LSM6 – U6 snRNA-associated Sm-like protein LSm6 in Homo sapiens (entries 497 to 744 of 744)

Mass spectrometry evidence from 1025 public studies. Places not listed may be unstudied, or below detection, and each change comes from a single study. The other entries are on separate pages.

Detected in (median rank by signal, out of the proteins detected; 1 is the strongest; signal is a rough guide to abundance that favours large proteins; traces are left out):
* olfactory neuroepithelial cells | no. 1800 of 2900 (1 study)
* A673 cells | no. 2600 of 6300 (1 study)
* intestinal epithelial cell monolayers | no. 2400 of 5500 (1 study)
* peripheral blood AML blasts | no. 2500 of 5500 (1 study)
* KCNR cells | no. 3100 of 8700 (1 study)
* endometrium | no. 2100 of 4000 (1 study)
* SK-HEP-1 cells | no. 2000 of 3600 (1 study)
* myoblasts (Homo sapiens with Zika virus) | no. 1900 of 3300 (1 study)
* ovarian carcinoma | no. 2200 of 4400 (1 study)
* bladder cancer cell lines | no. 2300 of 4900 (1 study)
* macrophages | no. 2100 of 3900 (1 study)
* brain | no. 2400 of 5100 (3 studies, 1700 to 2400)
* small airway | no. 1700 of 2600 (1 study)
* embryoid bodies | no. 2800 of 7200 (1 study)
* esophageal epithelium | no. 1700 of 2500 (1 study)
* liver metastasis | no. 2800 of 7000 (1 study)
* fibroblastic foci | no. 1700 of 2700 (1 study)
* PEO1 cells | no. 2700 of 6300 (1 study)
* skull bone marrow | no. 2200 of 4300 (1 study)
* synovial membrane | no. 2800 of 7000 (1 study)
* SCC-25 cells | no. 1900 of 3300 (1 study)
* MDA-MB-468 cells | no. 2500 of 5400 (4 studies, 1700 to 3600)
* SQ20B cells | no. 1900 of 3200 (1 study)
* liver sinusoidal endothelial cells | no. 2800 of 6800 (1 study)
* KGN cells | no. 2200 of 4100 (3 studies, 1400 to 2300)
* pancreatic tumor epithelium | no. 1900 of 3200 (1 study)
* OMM2.3 cells | no. 2000 of 3300 (1 study)
* OCI cells | no. 1800 of 2600 (1 study)
* dermal microvascular endothelial cells | no. 2800 of 6700 (2 studies, 1900 to 3800)
* hepatocytes | no. 2300 of 4500 (3 studies, 1200 to 2400)
* podocytes | no. 1800 of 2700 (2 studies, 1700 to 1900)
* 1321N1 cells | no. 3600 of 11000 (1 study)
* gingival fibroblasts (Homo sapiens with Human alphaherpesvirus 1) | no. 2500 of 5200 (1 study)
* H1975 cells | no. 1900 of 3000 (1 study)
* liver | no. 2500 of 5000 (12 studies, middle half 1900 to 2700)
* cartilage chondrocytes | no. 1900 of 3100 (1 study)
* Mast97 cells | no. 3300 of 8700 (1 study)
* HPAC cells | no. 2300 of 4300 (2 studies, 1300 to 3300)
* colorectal cancer organoids | no. 2800 of 6200 (1 study)
* midbrain organoids | no. 2800 of 6300 (1 study)
* Caki-1 cells | no. 2100 of 3400 (1 study)
* OE33 cells | no. 2600 of 5500 (1 study)
* cerebellum | no. 2200 of 3700 (2 studies, 2100 to 2300)
* cultured adipocytes | no. 2800 of 6000 (1 study)
* colon mucosa | no. 2400 of 4600 (2 studies, 1900 to 2900)
* PeTa cells | no. 2200 of 3700 (1 study)
* GSC456 glioblastoma stem cells | no. 3000 of 7000 (1 study)
* HFFF-TERT fibroblasts (Homo sapiens with Vaccinia virus) | no. 3000 of 6900 (2 studies, 2500 to 3400)
* HFFF-TERT fibroblasts | no. 3000 of 6900 (2 studies, 2600 to 3500)
* pancreatic cancer cell lines | no. 2100 of 3500 (1 study)
* acute myeloid leukemia cells | no. 2400 of 4300 (1 study)
* JSQ-3 cells | no. 2100 of 3300 (1 study)
* IMR-32 cells | no. 2000 of 3200 (1 study)
* LM2 cells | no. 3100 of 7400 (1 study)
* C3A cells | no. 2200 of 3400 (1 study)
* KM12 cells | no. 2700 of 5500 (2 studies, 2100 to 3300)
* WaGa cells (Homo sapiens with Merkel cell polyomavirus) | no. 2400 of 4200 (1 study)
* internal thoracic artery endothelial cells | no. 2000 of 3000 (1 study)
* skeletal muscle myotubes | no. 2200 of 3600 (1 study)
* proximal tubular epithelial cells | no. 2900 of 6400 (1 study)
* lymphoblastoid cells | no. 2200 of 3600 (2 studies, 1800 to 2600)
* A-498 cells | no. 3200 of 7400 (1 study)
* MAST109 cells | no. 3500 of 8700 (1 study)
* TT cells | no. 3300 of 8100 (1 study)
* valve interstitial cells | no. 3200 of 7600 (1 study)
* KG-1 cells | no. 2900 of 6000 (1 study)
* SiHa cells (Homo sapiens with Human papillomavirus type 16) | no. 2300 of 3900 (1 study)
* GAMG cells | no. 3100 of 7000 (2 studies, 2500 to 3700)
* skeletal muscle | no. 2400 of 4200 (3 studies, 1500 to 2700)
* endothelial cells | no. 2500 of 4300 (1 study)
* left ventricle | no. 3000 of 6100 (2 studies, 2900 to 3000)
* SNU-423 cells | no. 3100 of 6600 (1 study)
* bronchial epithelial cells | no. 2600 of 4600 (2 studies, 1500 to 3700)
* A549 cells (Homo sapiens with Human adenovirus C serotype 5) | no. 2800 of 5600 (1 study)
* kidney cortex | no. 3000 of 6200 (1 study)
* HFFF-TERT fibroblasts (Homo sapiens with Human betaherpesvirus 5) | no. 3400 of 7800 (1 study)
* TIG-3 cells | no. 3100 of 6700 (1 study)
* left atrium | no. 2800 of 5300 (1 study)
* placenta barrier model | no. 3200 of 7000 (1 study)
* LS1034 cells | no. 3400 of 7900 (1 study)
* fibroblasts (Homo sapiens with human cytomegalovirus) | no. 3100 of 6600 (1 study)
* right atrium | no. 2800 of 5200 (2 studies, 2700 to 3000)
* urothelial tumor cells | no. 2400 of 3700 (1 study)
* retinal pigment epithelium | no. 3300 of 7100 (1 study)
* Tig120 fibroblasts | no. 2300 of 3500 (1 study)
* craniopharyngioma | no. 2900 of 5300 (1 study)
* luminal progenitor cells | no. 3100 of 5800 (1 study)
* 3D bone model | no. 2300 of 3300 (1 study)
* KYSE-270 cells | no. 3700 of 8300 (1 study)
* COR-L24 cells | no. 3700 of 8500 (1 study)
* urothelial tumoroids | no. 2500 of 3800 (1 study)
* glioma stem cells | no. 3800 of 8500 (2 studies, 3700 to 3900)
* stem cell-derived cardiomyocyte aggregates | no. 2600 of 4000 (1 study)
* CD34+ bone marrow cells | no. 2600 of 4100 (1 study)
* testis | no. 3100 of 5700 (1 study)
* ovarian clear cell carcinoma cells | no. 3200 of 6100 (1 study)
* A375R cells | no. 3200 of 5600 (1 study)
* temporal cortex | no. 3100 of 5300 (1 study)
* intracellular in epithelial cells (Pseudomonas aeruginosa with Homo sapiens) | no. 2800 of 4200 (1 study)
* SCaBER cells | no. 3100 of 5400 (1 study)
* SK-MEL-239 cells | no. 2900 of 4700 (1 study)
* carotid atherosclerotic plaque | no. 2800 of 4400 (1 study)
* HepAD38 cells | no. 2900 of 4400 (1 study)
* cerebral cortex | no. 3200 of 5500 (3 studies, 2400 to 4000)
* kidney tubular epithelial cells | no. 4200 of 9200 (1 study)
* A549-ACE2 cells (Homo sapiens with Severe acute respiratory syndrome-related coronavirus) | no. 3300 of 5700 (1 study)
* MRC-5 cells | no. 3000 of 4700 (2 studies, 2100 to 3900)
* white matter | no. 3700 of 6900 (1 study)
* tumor | no. 3500 of 6200 (1 study)
* TEX cells | no. 3700 of 6800 (1 study)
* substantia nigra | no. 3200 of 5200 (1 study)
* mammary xenograft tumor (Homo sapiens with Mus musculus) | no. 4000 of 8100 (1 study)
* oral squamous cell carcinoma | no. 3000 of 4600 (1 study)
* GP2d cells | no. 3600 of 6200 (1 study)
* EGI-1 cells | no. 3500 of 5800 (1 study)
* SU.86.86 cells | no. 4100 of 7900 (1 study)
* Ewing sarcoma xenograft tumors (Homo sapiens with Mus musculus) | no. 3500 of 5600 (1 study)
* NCI-H929 cells | no. 4300 of 8500 (1 study)
* hepatic stellate cells | no. 3700 of 6400 (1 study)
* myocardium | no. 3600 of 6000 (1 study)
* Panc 10.05 cells | no. 3500 of 5500 (1 study)
* urinary bladder | no. 3200 of 4600 (1 study)
* metastatic pancreatic ductal adenocarcinoma tumor | no. 4000 of 7000 (1 study)
* HUVEC-CS cells | no. 3700 of 5900 (1 study)
* HBEC3-KT cells | no. 3200 of 4600 (1 study)
* urothelial cells | no. 4100 of 7500 (1 study)
* A549 cells (Homo sapiens with Simian adenovirus Y25 with Severe acute respiratory syndrome coronavirus 2) | no. 3800 of 6400 (1 study)
* MDA-MB-231-LM2 cells | no. 3600 of 5600 (1 study)
* OECM-1 cells | no. 4000 of 6700 (1 study)
* urothelial cells (Homo sapiens with BK polyomavirus) | no. 4200 of 7500 (1 study)
* HFFF-TERT fibroblasts (Homo sapiens with human cytomegalovirus) | no. 3700 of 5800 (1 study)
* fibroblasts (Homo sapiens with Murine respirovirus) | no. 4200 of 7300 (1 study)
* LNCaP AI cells | no. 4000 of 6700 (1 study)
* tonsil | no. 3500 of 5000 (1 study)
* OCI-Ly1 cells | no. 4400 of 7900 (1 study)
* MRC-5 cells (Homo sapiens with Simian adenovirus Y25 with Severe acute respiratory syndrome coronavirus 2) | no. 3900 of 5900 (1 study)
* THP-1 macrophages (Homo sapiens with Vaccinia virus) | no. 4300 of 7200 (1 study)
* bronchial epithelial cells (Homo sapiens with Severe acute respiratory syndrome coronavirus 2) | no. 3700 of 5400 (1 study)
* iPSC-derived retinal pigment epithelium | no. 4600 of 7600 (1 study)
* iPSC-derived endothelial cells | no. 4500 of 6700 (1 study)
* A549-hACE2 cells | no. 4500 of 6700 (1 study)
* A549-hACE2 cells (Homo sapiens with Severe acute respiratory syndrome coronavirus 2) | no. 4600 of 6700 (1 study)
* renal proximal tubular epithelial cells | no. 5000 of 7500 (1 study)
* renal proximal tubular epithelial cells (Homo sapiens with BK polyomavirus) | no. 5000 of 7500 (1 study)
* RC-K8 cells | no. 5200 of 7800 (1 study)
* KBM-7 cells | no. 5300 of 7500 (1 study)

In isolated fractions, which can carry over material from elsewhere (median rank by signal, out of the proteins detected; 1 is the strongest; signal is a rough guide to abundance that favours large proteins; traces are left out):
* IMR-90 cells, soluble fraction | no. 130 of 7100 (1 study)
* HEK293F cells, nucleus | no. 300 of 5100 (1 study)
* HEK293 cells, Sarkosyl-soluble fraction | no. 310 of 3300 (1 study)
* SW480 cells, culture medium | no. 490 of 5100 (1 study)
* MDA-MB-231 cells, nucleus | no. 560 of 4600 (1 study)
* foreskin fibroblasts, nucleus | no. 660 of 4500 (1 study)
* HEK293 cells, nucleoplasm | no. 660 of 4000 (1 study)
* U2OS cells, nucleus | no. 610 of 3100 (1 study)
* HAP1 cells, nucleus | no. 580 of 2400 (1 study)
* kidney organoids, cellular fraction | no. 770 of 4100 (1 study)
* umbilical vein endothelial cells, mitochondria | no. 700 of 2900 (1 study)
* HEK293F cells, cytoplasm | no. 1000 of 5700 (1 study)
* LS1034 cells, culture medium | no. 1100 of 5700 (1 study)
* U2OS cells, chromatin | no. 860 of 3600 (2 studies, 510 to 1200)
* BLaER1 cells, chromatin | no. 1000 of 4800 (1 study)
* kidney organoids, extracellular matrix | no. 900 of 3500 (1 study)
* HEK293F cells, cytosol | no. 820 of 2900 (1 study)
* HEK293T cells, microsomes | no. 1300 of 6400 (1 study)
* MDA-MB-231 cells, cytosol | no. 1100 of 4200 (1 study)
* Jurkat cells, extracellular vesicles | no. 1300 of 4600 (1 study)

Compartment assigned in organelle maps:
* nucleus | U2OS cells, NCI-H1975 cells, NCI-H2009 cells, NCI-H727 cells, HEK293 cells, SGBS preadipocytes, CFBE41o- cells

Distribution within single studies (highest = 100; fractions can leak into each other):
* autonomic ganglia cancer cell lines 100, haematopoietic and lymphoid cancer cell lines 84, bone cancer cell lines 81, endometrium cancer cell lines 69, down to pleura cancer cell lines 39
* SKM-1 cells 100, PL-21 cells 85, EOL-1 cells 77, ME-1 cells 72, down to KG-1 cells 23
* induced pluripotent stem cells 100, HUVEC 38, iPSC-derived endothelial cells 31
* PH5CH hepatocytes 100, SNU-387 cells 88, HLF cells 88, Huh7 cells 83, down to HuH-1 cells 48
* SW1990 cells 100, AsPC-1 cells 58, MIA PaCa-2 cells 45, HPAC cells 38, down to PANC-1 cells 16
* PH5CH-LTm cells 100, PH5CM-LTb1 cells 94, PH5CH cells 80, HLF cells 71, down to HuH-1 cells 39
* A2780 cells 100, ES-2 cells 69, IGROV1 cells 62, NIH:OVCAR-3 cells 59, down to SK-OV-3 cells 36
* NOMO-1 cells 100, MOLM-16 cells 58, K562 cells 47
* fractions of HEK293T cells: microsomes 100, whole 83, REEP5-positive ER membrane vesicles 46

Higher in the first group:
* primary human brain astrocytes cultured from healthy cortical tissue; HIV-1 and SARS-CoV-2 co-infection vs mock: 1.6-fold (n=3)
* concentrated conditioned medium of human bone marrow-derived multipotent stromal cells cultured in serum-free medium; CHIR99021 vs untreated: 1.6-fold (n=4)
* human HEK293T cells; chronic heat stress 39 °C for 4 days vs 37 °C, Hsp90α knockout: 1.6-fold (n=3)
* hepatic progenitor cells (day 9 of differentiation) derived from human embryonic stem cells; HNF4A DNA-binding domain deletion vs wild type, at day 9: 1.6-fold (n=4)
* human imBMEP-A immortalized bone marrow erythroid progenitor cells; day 7 vs day 0 of differentiation: 2.8-fold (n=8)
* human hiPSC-derived Ngn2-induced neurons vs human hiPSCs; Ngn2-induced neurons (18 days) vs hiPSCs: 2.4-fold (n=2)
* human induced pluripotent stem cells 201B7 vs human dermal fibroblasts HDF1388 in culture; iPSC 201B7 vs parental dermal fibroblasts: 2-fold (n=3)
* human iPSC-derived cardiomyocytes; day 60 vs day 5 of maturation, wild type: 7.2-fold (n=3)
* human KOLF2.1J iPSCs differentiated into neurons in culture; day 3 of neuronal differentiation vs undifferentiated iPSCs: 1.5-fold (n=5)
* human KOLF2.1J iPSCs differentiated into neurons in culture; day 10 of neuronal differentiation vs undifferentiated iPSCs: 1.5-fold (n=5)
* human KOLF2.1J iPSCs differentiated into neurons in culture; day 14 of neuronal differentiation vs undifferentiated iPSCs: 2-fold (n=5)
* human NGN3-inducible iPSC-derived neurons (NGN3m line) differentiated in culture; day 1 vs day 0 of doxycycline-induced NGN3 differentiation: 1.7-fold (n=3)
* human NGN3-inducible iPSC-derived neurons (NGN3m line) differentiated in culture; day 3 vs day 0 of doxycycline-induced NGN3 differentiation: 1.9-fold (n=3)
* human K029A melanoma cells; chronic BRAF-inhibitor resistant vs parental, both DMSO-treated: 1.7-fold (n=3)
* WHO grade I meningioma tumour tissue from patients; formalin-fixed paraffin-embedded vs fresh frozen preservation: 3.9-fold (n=8)
* human MO3.13 oligodendroglial cell line; PMA (96 h) vs untreated: 3.9-fold (n=3)
* formalin-fixed paraffin-embedded pancreas tissue from people; acinar cell carcinoma vs normal: 1.5-fold (n=9)
* formalin-fixed paraffin-embedded pancreas tissue from people; pancreatoblastoma vs normal: 2.1-fold (n=9)
* in vitro differentiated human SGBS adipocytes; 10 µM TBBPA vs DMSO (8 days): 1.7-fold (n=4)
* in vitro differentiated human SGBS adipocytes; 10 µM TCBPA vs DMSO (8 days): 1.6-fold (n=4)
* human SH-SY5Y neuroblastoma cells; retinoic acid (7 days) vs vehicle: 1.9-fold (n=3)
* human SH-SY5Y neuroblastoma cells; differentiated vs undifferentiated, wild type: 1.7-fold (n=3)
* formalin-fixed paraffin-embedded soft tissue sarcoma tumours from patients; synovial sarcoma vs undifferentiated pleomorphic sarcoma: 1.7-fold (n=8)
* human SW620 colorectal adenocarcinoma cells vs human SW480 colorectal adenocarcinoma cells; SW620 vs SW480 cells: 1.3-fold (n=3)
* post-mortem middle temporal lobe grey matter from human donors; early-onset Alzheimer's disease vs age-matched cognitively unimpaired younger controls: 1.7-fold (n=11)

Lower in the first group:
* extracellular vesicles isolated from human amniotic fluid; term vs second trimester gestation: 2.3-fold (n=6)
* human ASC/TERT1 adipose-derived mesenchymal stem cells carrying an empty vector; osteogenic induction for 14 days vs growth medium (day 0), mock control cells: 1.5-fold (n=3)
* primary B cells isolated from human peripheral blood and cultured; EBV infection (28 days) vs uninfected: 1.3-fold (n=3)
* primary chronic lymphocytic leukemia B cells from peripheral blood of patients, cultured ex vivo; 96 h after BCR stimulation vs before stimulation: 1.8-fold (n=6)
* human colon cancer epithelial cells in culture; PCM554 vs control: 1.7-fold (n=3)
* 10-week cortical organoids differentiated from human induced pluripotent stem cells vs human induced pluripotent stem cells (UCLiOO017-A-1 line); cortical organoids (BrainPhys medium) vs undifferentiated iPSCs: 3.8-fold (n=3)
* cultured human cells; STM METTL3 inhibitor vs DMSO: 1.4-fold (n=4)
* human HT-29 colorectal adenocarcinoma cells; 25 µM mitragynine (24 h) vs DMSO vehicle: 1.6-fold (n=5)
* human HT-29 colorectal adenocarcinoma cells; 50 µM mitragynine (24 h) vs DMSO vehicle: 2.5-fold (n=5)
* day-12 induced neurons derived from human H9 embryonic stem cells; ATG12 knockout vs wild type: 1.3-fold (n=3)
* human iPSC-derived endothelial cells vs human induced pluripotent stem cells; iPSC-derived endothelial cells (day 21) vs undifferentiated iPSCs: 2.8-fold (n=3)
* human NGN3-inducible iPSC-derived neurons (NGN3m line) differentiated in culture; day 5 vs day 3 of doxycycline-induced NGN3 differentiation: 1.6-fold (n=3)
* human Ff-I01 iPSCs differentiated into hepatocyte-like cells in 2D culture; day 13 of differentiation vs day 0 iPSCs: 1.5-fold (n=3)
* human Ff-I01 iPSCs differentiated into hepatocyte-like cells in 2D culture; day 17 of differentiation vs day 0 iPSCs: 2.1-fold (n=2)
* human Ff-I01 iPSCs differentiated into hepatocyte-like cells in 2D culture; day 21 of differentiation vs day 0 iPSCs: 2.3-fold (n=3)
* human MCF10A cells; TGF-β1 (10 days) vs untreated: 1.5-fold (n=2)
* human MDA-MB-231 breast cancer cells; palbociclib (7 days) vs DMSO, in serum-containing medium: 1.5-fold (n=2)
* human OVCAR-8 ovarian cancer cells; ATG9A knockout vs sgGAL4 control: 1.5-fold (n=3)
* pancreatic cells differentiated in vitro from human embryonic stem cell line HUES8; day 59 duct-like organoids vs day 13 pancreatic progenitors: 1.3-fold (n=3)
* human ReNcell neural stem cells differentiated into neurons; day 18 vs day 0 of neuronal induction, 3D culture: 2-fold (n=2)
* formalin-fixed paraffin-embedded testis biopsies from men with azoospermia; hypospermatogenesis vs obstructive azoospermia with normal spermatogenesis: 1.5-fold (n=9)
* human WI-38 fibroblast cells; aging vs control: 1.9-fold

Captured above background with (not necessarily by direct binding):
* anti-FLAG pull-downs from human AC16 cardiomyocytes; FLAG-PLIN5(Δ461-463) pull-down vs FLAG-β-Gal pull-down: quantified only in PLIN5 Δ461-463 IP (n=3)
* RNA probe (GGACU-UUAUU ARE motif) pull-downs from lysates of activated human T cells; m6A-methylated ARE probe vs unmethylated probe: 3.8-fold (n=4, technical repeats)
* chromatin immunoprecipitates from doxycycline-induced human H9-TCF7L1 embryonic stem cells; anti-FLAG (FLAG-TCF7L1) pull-down vs IgG control: quantified only in FLAG-TCF7L1 (n=3)
* streptavidin pull-downs of biotinylated nuclear proteins from human HCT116 cells; RBM42-APEX2 pull-down vs parental control without APEX2, untreated: quantified only in RBM42-APEX2 untreated (n=3)
* streptavidin pull-downs of biotinylated nuclear proteins from human HCT116 cells; RBM42-APEX2 pull-down vs parental control without APEX2, both etoposide-treated: quantified only in RBM42-APEX2 etoposide (n=3)
* poly(A) RNA-bound proteins from mitochondria isolated from 4-thiouridine-labelled human HEK293e cells; UV crosslinked vs non-crosslinked: 7.1-fold (n=6)
* streptavidin pull-downs from human HEK293 cells; BirA*Flag-tLT330 pull-down vs BirA*Flag alone: 2.8-fold (n=3)
* Strep-Tactin pull-downs from human HEK293T cell lysate; H1.2 pull-down vs empty beads: 18-fold (n=3)
* probe-labelled proteins enriched by NeutrAvidin pull-down from human Jurkat cells; probe XO44 (2 µM, 1 h) vs DMSO: 4.9-fold (n=3)
* probe-labelled proteins enriched by NeutrAvidin pull-down from human Jurkat cells; probe 5b (2 µM, 1 h) vs DMSO: 2.6-fold (n=3)
* XO44 probe pull-downs from human MV4-11 cells; 1 µM XO44 probe vs no probe (DMSO only): 3.7-fold (n=2)

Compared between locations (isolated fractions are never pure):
* Homo sapiens cultured cells; nucleus vs cytoplasm in mock-infected cells: 25-fold higher (n=4)
* Homo sapiens; cultured fibroblasts vs cultured keratinocytes: 3.1-fold lower (n=5)
* Homo sapiens; embryonic stem cells vs foreskin fibroblasts: 1.7-fold higher (n=3)
* Homo sapiens; fibroblasts vs iPSCs: 1.5-fold lower (n=3)
* Homo sapiens; foreskin fibroblasts vs H9 embryonic stem cells: 1.4-fold lower (n=3)
* Homo sapiens; foreskin fibroblasts vs HS980 embryonic stem cells: 1.4-fold lower (n=3)
* Homo sapiens foreskin fibroblasts; nuclear vs cytoplasmic fraction, mock-infected: 6.4-fold higher (n=3)
* Homo sapiens HEK293F cells; nuclear fraction vs cytoplasmic fraction: 4.8-fold higher (n=4)
* Homo sapiens; HT-29 cells vs iPSCs: 1.7-fold lower (n=3)
* Homo sapiens; HUVECs vs iPSCs: 2.6-fold lower (n=3)
* Homo sapiens; hiPS cells vs HEK293 cells, both carrying inducible KRAB-dCas9: 1.9-fold higher (n=3)
* Homo sapiens; liver sinusoidal endothelial cells vs hepatocytes: 4.9-fold higher (n=3)
* Homo sapiens; SCC-25 cells vs HSC-6 cells: 1.5-fold lower (n=3)

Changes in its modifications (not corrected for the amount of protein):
* K77 ubiquitylation (GlyGly on lysine) (P62312): left atrial appendage tissue of patients undergoing cardiac valve surgery; atrial fibrillation vs sinus rhythm: 1.8-fold lower (n=3)